== TG 8:0_16:0_16:1 ==

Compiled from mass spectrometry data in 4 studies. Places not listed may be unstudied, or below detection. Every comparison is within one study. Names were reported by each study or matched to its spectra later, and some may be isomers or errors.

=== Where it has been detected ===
white adipose tissue (Homo sapiens)  1 study
adrenal gland (Mus musculus)  1 study
ear skin (Mus musculus)  1 study
kidney (Mus musculus)  1 study
lung (Mus musculus)  1 study
liver (Mus musculus)  1 study
brain (Mus musculus)  1 study